Caenorhabditis elegans far-7 – Fatty Acid/Retinol binding protein [Q9TZ51]

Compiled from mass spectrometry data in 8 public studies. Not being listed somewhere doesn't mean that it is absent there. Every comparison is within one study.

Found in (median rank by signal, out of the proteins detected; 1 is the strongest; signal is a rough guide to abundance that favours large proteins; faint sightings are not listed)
- dauer larva; no. 500 of 3100 (1 study)
- young adult; no. 1200 of 4900 (1 study)
- larva; no. 1400 of 3300 (1 study)
- whole organism; no. 2000 of 3800 (3 studies, 1800 to 3000)

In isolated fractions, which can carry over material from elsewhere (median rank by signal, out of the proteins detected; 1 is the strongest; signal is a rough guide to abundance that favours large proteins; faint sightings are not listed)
- whole-animal lysate, soluble fraction; no. 300 of 4000 (1 study)

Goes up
- whole adult C. elegans worms; daf-2(e1370) vs wild type, both at day 15 of adulthood: 10-fold (n=4)
- whole wild-type Caenorhabditis elegans worms grown on E. coli; metformin (100 mM) vs untreated, in wild-type worms: 2.6-fold (n=3)

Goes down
- whole daf-2(e1370) mutant Caenorhabditis elegans larvae; L3 larvae (exiting dauer) vs dauer larvae: 9.7-fold (n=3)
- whole adult C. elegans worms; day 15 vs day 1 of adulthood, wild type: 3.6-fold (n=4)
- 1-day-old adult Caenorhabditis elegans wild-type worms; cisplatin (300 ug/ml, 6 h) vs untreated: 1.6-fold (n=4)
- 1-day-old adult Caenorhabditis elegans sek-1 mutant worms; cisplatin (300 ug/ml, 6 h) vs untreated, in sek-1 mutants: 1.5-fold (n=4)